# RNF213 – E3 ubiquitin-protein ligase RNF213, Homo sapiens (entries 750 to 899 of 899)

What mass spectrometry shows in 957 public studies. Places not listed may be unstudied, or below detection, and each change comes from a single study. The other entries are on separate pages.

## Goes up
- human SNU-C5 colorectal cancer cells; IFNγ priming vs no priming, both infected with EPEC-1 for 2 h: 2.2-fold (n=2)
- human THP-1 monocytic cells; LPS (100 ng/ml, 24 h) vs untreated: 3.9-fold (n=3)
- human THP-1 cells; Semliki Forest virus infection vs mock: 1.7-fold (n=4)
- human THP-1 monocytic cells; interferon alpha (10 ng/mL, 16 h) vs untreated: 2.1-fold (n=3)
- PMA-differentiated human THP-1 cells expressing dCas9-KRAB (CRISPRi); LPS (100 ng/ml, 8 h) vs unstimulated: 1.7-fold (n=6)
- human THP-1 monocytic cells; 40 nM bis-HTE-dd-cGAMP for 18 h vs untreated: 3.2-fold (n=4)
- PMA-differentiated human THP-1 macrophages; heat-inactivated MVA (12 h) vs mock-infected (12 h): 2.1-fold (n=2)
- PMA-differentiated human THP-1 macrophages; LPS + IFNγ (48 h) vs PBS control: 8.9-fold (n=4)
- PMA-differentiated human THP-1 macrophages vs human THP-1 cells; PMA-differentiated M0 macrophages vs undifferentiated THP-1 monocytes: 1.8-fold (n=3)
- PMA-differentiated human THP-1 macrophages; M1-like polarization (IFN-gamma + LPS) vs M0 macrophages: 3.8-fold (n=3)
- human U-2 OS osteosarcoma cells; IFN-γ (24 h) vs untreated control at 24 h: 3.5-fold (n=3)

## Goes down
- human 22Rv1 prostate cancer cells vs human RWPE-1 benign prostate epithelial cells; 22Rv1 prostate cancer cells vs benign RWPE-1 cells, both in MEM: 1.9-fold (n=3)
- human A1847 ovarian cancer cells; thalidomide-degrader-resistant vs parental: quantified only in parental (n=4)
- human A375 melanoma cells; CR-1-31-B (10 nM, 36 h) vs DMSO: 1.6-fold (n=4)
- large extracellular vesicles isolated from blood plasma of healthy adults; 7 days storage vs immediate processing, citrate tube: 2.8-fold (n=3)
- human BT-549 breast cancer cells vs human MCF-10A breast epithelial cells; BT-549 triple-negative breast cancer cells vs non-tumorigenic MCF-10A cells: 10-fold (n=9)
- human Caki-1 clear cell renal carcinoma cells; ERRα shRNA knockdown vs control shRNA: 1.9-fold (n=3)
- human cerebral organoids derived from stem cells; day 25 vs day 0 of differentiation: 1.7-fold (n=4)
- human cerebral organoids derived from stem cells; day 43 vs day 0 of differentiation: 1.5-fold (n=4)
- human cerebral organoids derived from stem cells; day 70 vs day 0 of differentiation: 2-fold (n=4)
- human cerebral organoids derived from stem cells; day 120 vs day 0 of differentiation: 2.3-fold (n=4)
- human neural stem cells differentiated in culture for 14 days vs human neural stem cells in culture; 14 days of differentiation (PBS) vs undifferentiated: 1.7-fold (n=3)
- patient-derived GNS166 glioma stem cells cultured as adherent neural stem cell cultures; 5 µM FRB56 vs untreated: 1.5-fold (n=4)
- human H1944 lung adenocarcinoma cells grown after hormone deprivation; hydrocortisone (2.75 µM, 48 h) vs vehicle: 4.7-fold (n=3)
- human HCT116 colorectal cancer cells; BRG1 knockout after 8 months vs early time point: 1.3-fold (n=2)
- human HEK293T cells; cPDS vs untreated: 1.7-fold (n=5)
- human HEK293T cells; cysteine-free medium vs complete medium (24 h): 1.6-fold (n=4)
- human HEK293T cells; MG132 vs DMSO in cysteine-free medium: 2.3-fold (n=4)
- human HEK293T cells; MLN4924 vs DMSO in cysteine-free medium: 2-fold (n=4)
- human Hep3B hepatoma cells with endogenous PNPLA3 (HiBiT-tagged); PNPLA3-I148M vs wild-type PNPLA3: 1.3-fold (n=8)
- immature hepatocytes (day 16 of differentiation) derived from human embryonic stem cells; HNF4A DNA-binding domain deletion vs wild type, at day 16: 1.6-fold (n=4)
- human HMC3 microglial cells; narciclasine (24 h) vs DMSO: 1.7-fold (n=3)
- human HT-1080 cells; NCGC-6782 (1 µM, 24 h) vs DMSO: 1.6-fold (n=4)
- proliferative early-passage human IMR90 lung fibroblasts; DMAG-17 (3 days) vs untreated: 2-fold (n=3)
- H9 human embryonic stem cells differentiating into induced neurons by NGN2 induction; day 4 vs day 0 of neuronal differentiation: 1.6-fold (n=2)
- H9 human embryonic stem cells differentiating into induced neurons by NGN2 induction; day 6 vs day 0 of neuronal differentiation: 1.7-fold (n=2)
- H9 human embryonic stem cells differentiating into induced neurons by NGN2 induction; day 8 vs day 0 of neuronal differentiation: 1.8-fold (n=2)
- H9 human embryonic stem cells differentiating into induced neurons by NGN2 induction; day 10 vs day 0 of neuronal differentiation: 1.7-fold (n=2)
- H9 human embryonic stem cells differentiating into induced neurons by NGN2 induction; day 12 vs day 0 of neuronal differentiation: 1.6-fold (n=2)
- human iPSC-derived cells carrying doxycycline-inducible NGN2, cultured feeder-free; day 7 of neuronal induction vs undifferentiated iPSCs: 2.3-fold (n=3)
- human iPSC-derived cells carrying doxycycline-inducible NGN2, cultured feeder-free; day 14 of neuronal induction vs undifferentiated iPSCs: 1.8-fold (n=3)
- human induced pluripotent stem cells 201B7 vs human dermal fibroblasts HDF1388 in culture; iPSC 201B7 vs parental dermal fibroblasts: 2.3-fold (n=3)
- human KOLF2.1J iPSCs differentiated into neurons in culture; day 3 of neuronal differentiation vs undifferentiated iPSCs: 1.6-fold (n=5)
- human KOLF2.1J iPSCs differentiated into neurons in culture; day 7 of neuronal differentiation vs undifferentiated iPSCs: 4.7-fold (n=5)
- human KOLF2.1J iPSCs differentiated into neurons in culture; day 10 of neuronal differentiation vs undifferentiated iPSCs: 6.1-fold (n=5)
- human KOLF2.1J iPSCs differentiated into neurons in culture; day 14 of neuronal differentiation vs undifferentiated iPSCs: 6.8-fold (n=5); this study has 2 more such comparisons
- human NGN3-inducible iPSC-derived neurons (NGN3m line) differentiated in culture; day 1 vs day 0 of doxycycline-induced NGN3 differentiation: 1.8-fold (n=3)
- human Ff-I01 iPSCs differentiated into hepatocyte-like cells in 2D culture; day 7 of differentiation vs day 0 iPSCs: 2-fold (n=3)
- human Ff-I01 iPSCs differentiated into hepatocyte-like cells in 2D culture; day 9 of differentiation vs day 0 iPSCs: 1.5-fold (n=3)
- human JMSU1 bladder cancer cells; erdafitinib-resistant vs parental: 1.7-fold (n=3)
- human Jurkat T cells; C646 (20 µM) vs DMSO: 4.3-fold (n=3)
- human K029A melanoma cells; chronic BRAF-inhibitor resistant vs parental, both DMSO-treated: 1.5-fold (n=3)
- human K562 chronic myeloid leukemia cells and their imatinib-resistant derivative ImR; imatinib-resistant ImR vs parental K562, both drug-free: 1.8-fold (n=4)
- human macrophages cultured on type I collagen; M2a vs M1 polarization, both in 2D culture: 3.2-fold (n=2)
- human MDA-MB-231 breast cancer cells; Melbourne Medium vs conventional DMEM, both in 2D culture: 1.6-fold (n=4)
- extracellular vesicles secreted by human MOLM-14 acute myeloid leukemia cells; 100 nM crenolanib vs DMSO control: 1.6-fold (n=3)
- extracellular vesicles secreted by human MOLM-14 acute myeloid leukemia cells; 10 nM crenolanib plus 50 nM HPI-1 vs DMSO control: 1.5-fold (n=3)
- surface proteins of human monocyte-derived macrophages differentiated in culture from CD14+ blood monocytes; interleukin-4 (M2a polarisation) vs M-CSF-only control: 2.6-fold (n=2)
- human OMM2.5 uveal melanoma cells expressing Cas9 with a doxycycline-inducible CDS2 sgRNA; doxycycline-induced CDS2 knockout vs DMSO vehicle: 1.4-fold (n=3)
- human PC-3 prostate cancer cells; long-term zinc treatment vs untreated: 5.1-fold (n=3)
- human RWPE-1 benign prostate epithelial cells; KSFM vs MEM culture medium in RWPE-1 cells: 1.6-fold (n=3)
- human SU-DHL-6 diffuse large B cell lymphoma cells; DOT1L inhibitor plus EZH2 inhibitor vs DMSO: 1.6-fold (n=4)
- in vitro stimulated primary human T cells; chronic vs acute stimulation at day 6: 2.4-fold (n=3)
- in vitro stimulated primary human T cells; chronic vs acute stimulation at day 8: 3-fold (n=3)
- PMA-differentiated human THP-1 macrophages; fucoidan (50 µg/ml) vs no fucoidan, both M1-like polarized: 1.7-fold (n=3)
- human U251 glioblastoma cells; 10 µM ALGERNON (72 h) vs untreated: 1.6-fold (n=3)
- human U-2 OS osteosarcoma cells; 32 °C vs 37 °C in non-silencing control cells: 2.4-fold (n=4)
- human U-2 OS osteosarcoma cells; 32 °C vs 37 °C in CPSF6 knockdown cells: 2.2-fold (n=4)
- primary human umbilical vein endothelial cells (HUVEC); 1 mM glyoxal (48 h) vs untreated: 1.7-fold (n=4)
- human UM-Chor1 chordoma cells expressing Cas9; TBXT-inhibiting DARPin D4 vs control DARPin E3_5, both with non-targeting sgRNA: 1.7-fold (n=3)
- human UM-Chor1 chordoma cells expressing Cas9; TBXT-inhibiting DARPin D4 vs control DARPin E3_5, both with IGFBP3 knockout: 1.7-fold (n=3)

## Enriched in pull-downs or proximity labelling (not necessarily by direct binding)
- anti-V5 pull-downs from human A549 cells expressing doxycycline-induced V5-tagged proteins; V5-FFAR2 pull-down vs V5-EGFP pull-down, both after IFNα: quantified only in FFAR2 IFN (n=3)
- anti-FLAG pull-downs from human BT-12 atypical teratoid rhabdoid tumor cells; 3xFLAG-AMBRA1 pull-down vs 3xFLAG alone: 3.3-fold (n=5)
- anti-FLAG pull-downs from human BT-16 atypical teratoid rhabdoid tumor cells; 3xFLAG-AMBRA1 pull-down vs 3xFLAG alone, both with pevonedistat: 2.6-fold (n=5)
- immunoprecipitates from human chronic lymphocytic leukemia cells vs immunoprecipitates from human B-cell lysates; TCL1A antibody pull-down vs IgG isotype control: 6-fold (n=3)
- streptavidin pull-downs of biotinylated proteins from fixed human cultured cells; 45S rRNA FISH+ labeling vs control: quantified only in 45S rRNA FISH+ (n=3)
- streptavidin pull-downs of BioID-labelled proteins from human Flp-In T-REx 293 cells; RPAP3 BioID vs EGFP BioID, starvation: quantified only in RPAP3 starved (n=3)
- BioID proximity-labeling pull-downs from human Flp-In T-REx 293 cells; BirA-ADAR1 p110 vs BirA-GFP, both poly(I:C) treated: quantified only in p110 poly(I:C) (n=3)
- lncRNA RAP-MS pull-downs from human foreskin fibroblasts lytically infected with HCMV Toledo; RNA1.2 sense probe vs antisense probe: quantified only in RNA1.2 sense (n=2)
- lncRNA RAP-MS pull-downs from human foreskin fibroblasts lytically infected with HCMV Toledo; RNA4.9 sense probe vs antisense probe: quantified only in RNA4.9 sense (n=2)
- immunoprecipitates from human HCT116 cells; anti-HUWE1 pull-down vs IgG control, in parental cells: 3.5-fold (n=3)
- immunoprecipitates from human HCT116 cells; anti-HUWE1 pull-down vs IgG control, in HUWE1-WT cells: 4.1-fold (n=3)
- immunoprecipitates from parental human HCT116 cells; HUWE1 pull-down vs IgG control, parental cells: quantified only in Parental HUWE1 IP (n=3)
- immunoprecipitates from human HCT116 cells with the wild-type HUWE1 cysteine re-introduced at the endogenous locus; HUWE1 pull-down vs IgG control, HUWE1-WT cells: quantified only in WT HUWE1 IP (n=3)
- streptavidin pull-downs from human HCT116 cells; RPN11-tag pull-down vs untagged wild-type control, both crosslinked: 19-fold (n=2)
- GFP-Trap pull-downs from human HEK-293 T-REx Flp-In cells; GFP-METTL9 pull-down vs GFP alone: quantified only in GFP-METTL9 (n=3)
- streptavidin pull-downs of APEX2-labelled proteins from human HEK293 cells expressing APEX2-fused constructs; wild-type TTP-APEX2 pull-down vs GFP-APEX2 pull-down: 2-fold (n=3)
- anti-GFP co-IPs from human HEK293T cells expressing eGFP-tagged proteins; wild-type eGFP-FUS co-IP vs FLAG-eGFP control co-IP: quantified only in WT FUS (n=3)
- anti-GFP co-IPs from human HEK293T cells expressing eGFP-tagged proteins; P525L eGFP-FUS co-IP vs FLAG-eGFP control co-IP: quantified only in P525L FUS (n=3)
- anti-FLAG Virotrap particle pull-downs from human HEK293T cells; mature ISG15 bait vs eDHFR bait, both with interferon-α for 24 h: 390-fold (n=4)
- anti-FLAG Virotrap particle pull-downs from human HEK293T cells; non-conjugatable ISG15 bait vs eDHFR bait, both with interferon-α for 24 h: 410-fold (n=4)
- anti-FLAG Virotrap particle pull-downs from human HEK293T cells; ISG15 precursor bait vs eDHFR bait, both with interferon-α for 24 h: 470-fold (n=4)
- RIME pull-downs from human LNCaP prostate cancer cells; ARNTL pull-down vs IgG, cells in FBS: 2.2-fold (n=4)
- anti-FLAG pull-downs from human MDA-MB-231 cells; Flag-UBL3 pull-down vs Flag empty vector: 7.3-fold (n=3)
- anti-ISG15 immunoprecipitates from human MDA-MB-231 breast cancer cells; ISG15 pull-down in wild-type vs ISG15 knockout cells: quantified only in wild type (n=2)
- streptavidin pull-downs of biotinylated proteins from human MRC-5/hTERT lung fibroblasts expressing TurboID fusions; STAT2-TurboID vs TurboID-GFP, both with IFN-α2 for 20 min: 2.4-fold (n=3)
- KMT2A-rearranged B-cell precursor acute lymphoblastic leukemia patient-derived xenograft cells isolated from spleens of NSG mice; surface biotinylation pull-down vs non-biotinylated control: 2.5-fold (n=11)
- anti-HSP27 immunoprecipitations from human PC-3 prostate cancer cells; HSP27 immunoprecipitation vs beads-only control: 2.3-fold (n=3)
- anti-Flag pull-downs from human SW620 colorectal cancer cells; SLAP-Flag pull-down vs control pull-down: 2.7-fold (n=3)
- pull-downs from human primary CD4+ T cells differentiated in culture into Th17 cells; anti-phospho-STAT3 (Y705) pull-down vs IgG control pull-down, scrambled siRNA: quantified only in Scrambled pSTAT3 (n=4)
- anti-GFP nanobody pull-downs from nuclear extracts of human U2OS cells; YFP-PML pull-down vs wild-type control pull-down, both untreated: 9.4-fold (n=4)
- anti-GFP nanobody pull-downs from nuclear extracts of human U2OS cells; YFP-PML pull-down vs wild-type control pull-down, both treated with 1 uM arsenic for 2 h: 21-fold (n=4)

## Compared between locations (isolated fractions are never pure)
- Homo sapiens; embryonal carcinoma cells vs foreskin fibroblasts: 2.3-fold lower (n=3)
- Homo sapiens CD4+ T cells; nucleus vs cytosol, resting cells: 3.5-fold lower (n=3)
- Homo sapiens CD4+ T cells; membrane/organelle fraction vs cytosol, resting cells: 2.3-fold lower (n=3)
- Homo sapiens; CD8+ T cells vs B cells: 2.6-fold higher (n=4)
- conditioned medium of human DiFi colorectal cancer cells; exomeres vs extracellular vesicle pellet, 2D culture: quantified only in EV pellet 2D (n=3)
- conditioned medium of human DiFi colorectal cancer cells; supermeres vs extracellular vesicle pellet, 2D culture: quantified only in EV pellet 2D (n=3)
- conditioned medium of human DiFi colorectal cancer cells; exomeres vs extracellular vesicle pellet, 3D culture: quantified only in EV pellet 3D (n=3)
- conditioned medium of human DiFi colorectal cancer cells; supermeres vs extracellular vesicle pellet, 3D culture: quantified only in EV pellet 3D (n=3)
- laser-microdissected epithelial cells from human fallopian tube lesions and high-grade serous carcinoma; FOXJ1-positive vs FOXJ1-negative epithelium: 1.6-fold lower (n=25)
- Homo sapiens; fibroblasts vs iPSCs: 2-fold higher (n=3)
- Homo sapiens; foreskin fibroblasts vs H9 embryonic stem cells: 1.6-fold higher (n=3)
- Homo sapiens; foreskin fibroblasts vs HS980 embryonic stem cells: 1.5-fold higher (n=3)
- Homo sapiens; tumor cell regions vs cancer-associated fibroblast regions: 2.5-fold higher (n=3)
- human HEK293T cells expressing cleavable epitope-tagged SEC61b; microsomes vs cell lysate: 2.8-fold higher (n=3)
- Homo sapiens; HepG2 cells vs PH5CH hepatocytes: 3.3-fold higher (n=3)
- Homo sapiens; HLE cells vs PH5CH hepatocytes: 3.6-fold higher (n=3)
- Homo sapiens; HUVECs vs iPSCs: 4.4-fold higher (n=3)
- extracellular vesicles from conditioned medium of human Jurkat cells; 100,000 g pellet vs 10,000 g pellet: 1.7-fold lower (n=3)
- Homo sapiens; KURAMOCHI vs OVSAHO cells: 3.1-fold lower (n=6)
- Homo sapiens; KURAMOCHI vs CAOV3 cells: 4.5-fold lower (n=6)
- Homo sapiens; liver sinusoidal endothelial cells vs hepatocytes: 4.7-fold higher (n=3)
- extracellular vesicles from human MDA-MB-231 breast cancer cells; MoVes vs small EVs: 3.5-fold lower (n=3)
- Homo sapiens; monocytes vs CD8+ T cells: 2.2-fold lower (n=4)
- human neural stem cells; nucleus vs cytosol: 1.6-fold lower (n=4)
- Homo sapiens; stroma vs tumor epithelium: 5-fold lower (n=15)
- Homo sapiens; RKO cells vs iPSCs: 1.6-fold lower (n=3)
- Homo sapiens cell surface; RS4;11 B-ALL cells vs EBV B lymphoblastoid cells: 9.2-fold lower (n=3)
- Homo sapiens trophectoderm stem cells; extruded nanovesicles vs whole cell lysate: 12-fold higher (n=5)

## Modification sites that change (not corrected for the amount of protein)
- K1079 ubiquitination (GlyGly-Lys) (Q63HN8): human A549-ACE2 cells; SARS-CoV-2 infection (24 h) vs mock: 2.7-fold higher (n=4)
- K1079 GlyGly(K) remnant of ubiquitin and ISG15 conjugation (Q63HN8): lipid droplets isolated from oleic acid-treated, Mycobacterium tuberculosis-infected human THP-1 macrophages; ISG15 knockdown vs control: 2.3-fold higher (n=3)
- K2447 GlyGly(K) remnant of ubiquitin and ISG15 conjugation (Q63HN8): lipid droplets isolated from oleic acid-treated, Mycobacterium tuberculosis-infected human THP-1 macrophages; ISG15 knockdown vs control: 2.8-fold higher (n=3)
- K353 acetylation (Q63HN8): human HAP1 cells; HDAC3 knockout with catalytically inactive HDAC3 vs wild type: 1.3-fold higher (n=3)
- S1258 phosphorylation (Q63HN8): FACS-sorted erythroid cells from in vitro differentiation of human CD34+ hematopoietic stem and progenitor cells; orthochromatic stage vs polychromatophilic stage: 2.3-fold higher (n=4)
- S1258 phosphorylation (Q63HN8): human MCF7 breast cancer cells; long-term oestrogen deprivation (LTED) vs estradiol-supplemented wild type: 4.2-fold lower (n=3)
- S1258 phosphorylation (Q63HN8): human OVCAR5 ovarian cancer cells; cisplatin for 24 h vs untreated, V5 control cells: quantified only in V5 cisplatin 24h (n=4)
- S1258 phosphorylation (Q63HN8): human OVCAR5 ovarian cancer cells; cisplatin for 24 h vs untreated, V5-CT45 cells: 1.9-fold higher (n=4)
- S1258 phosphorylation (Q63HN8): human U251 glioblastoma cells; 10 µM ALGERNON (72 h) vs untreated: 1.6-fold lower (n=4)
- S217 phosphorylation (Q63HN8): human cardiac myocytes (HCM) in culture; 10% serum (10 min) vs untreated: 2.1-fold higher (n=4)
- S217 phosphorylation (Q63HN8): human foreskin fibroblast HFF-1 cells; monkeypox virus infection (24 h) vs mock: quantified only in MPXV 24 h (n=5)
- S226 phosphorylation (Q63HN8): human OVCAR5 ovarian cancer cells; cisplatin for 24 h vs untreated, V5-CT45 cells: 2-fold lower (n=4)
- S2273 phosphorylation (Q63HN8): human ACHN kidney cancer cells with RICTOR shRNA vs human ACHN kidney cancer cells with scrambled shRNA; RICTOR shRNA vs scrambled shRNA, both not irradiated: 1.9-fold lower (n=4)
- S2273 phosphorylation (Q63HN8): human NCI-H358 lung cancer cells; MRTX1257 (72 h) vs DMSO: 1.3-fold lower (n=4)
- S2273 phosphorylation (Q63HN8): orthotopic xenograft tumours of human HPAF-II pancreatic cancer cells in NSG mice; ETC-159 (56 h) vs vehicle: 2.1-fold lower (n=5)
- S3453 phosphorylation (Q63HN8): human ML-1 cells; 10% serum (10 min) vs untreated: 3.5-fold lower (n=4)
- S82 phosphorylation (Q63HN8): human PANC-1 pancreatic carcinoma cells; vvDD-IL2 vaccinia virus infection vs mock: 2.5-fold higher (n=4)
- T221 phosphorylation (Q63HN8): human MIA PaCa-2 pancreatic cancer cells; MRTX1257 (24 h) vs DMSO: 2.2-fold higher (n=4)
- T303 phosphorylation (Q63HN8): human DLD-1 cells; 10% serum (10 min) vs untreated: 2.3-fold lower (n=4)
- T84 phosphorylation (Q63HN8): human PANC-1 pancreatic carcinoma cells; vvDD-IL2 vaccinia virus infection vs mock: 4-fold higher (n=4)